## Heat stress at 42 °C versus untreated Arabidopsis thaliana Col-0 leaves

Wild-type Col-0 plants, 4 weeks old and grown at 23 °C, were held at 42 °C for 2 h, and their leaves were compared with those of unheated plants. Heat stress unfolds proteins and triggers a heat-shock response. Autophagy also increases, clearing damaged proteins and organelle components.

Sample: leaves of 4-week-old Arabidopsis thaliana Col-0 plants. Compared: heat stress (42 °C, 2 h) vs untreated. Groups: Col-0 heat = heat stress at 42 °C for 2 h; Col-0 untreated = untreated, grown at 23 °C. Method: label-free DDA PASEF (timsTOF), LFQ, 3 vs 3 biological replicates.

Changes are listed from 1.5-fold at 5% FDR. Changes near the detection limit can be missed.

Of 466 proteins compared, 6 were higher and 3 lower in “Col-0 heat” than in “Col-0 untreated”.

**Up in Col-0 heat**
* CLPB3 – Chaperone protein ClpB3, chloroplastic — 4.5×, 3/3 agree, q=0.001
* PAP1 – Probable plastid-lipid-associated protein 1, chloroplastic — 3.6×, 3/3 agree, q=0.001
* MEC18.18 – Aha1 domain-containing protein — 3.5×, 3/3 agree, q=0.003
* FKBP62 – Peptidyl-prolyl cis-trans isomerase FKBP62 — 2.3×, 3/3 agree, q=0.006
* ERD10 – Dehydrin ERD10 — 2.2×, 3/3 agree, q=0.02
* HSP70-10 – Heat shock 70 kDa protein 10, mitochondrial — 2×, 3/3 agree, q=0.03

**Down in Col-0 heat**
* CP29B – RNA-binding protein CP29B, chloroplastic — 3.3×, 3/3 agree, q=0.002
* CP33 – RNA-binding protein CP33, chloroplastic — 3.2×, 3/3 agree, q=0.006
* CHLI1 – Magnesium-chelatase subunit ChlI-1, chloroplastic — 2.4×, 2/2 agree, q=0.02

Induced proteins form a textbook heat-shock set: chloroplast ClpB3, an Aha1-domain HSP90 co-chaperone, the HSP90-binding immunophilin FKBP62, mitochondrial HSP70-10 and the dehydrin ERD10. The chloroplast RNA-binding proteins CP29B and CP33 and the magnesium chelatase subunit CHLI1 decrease.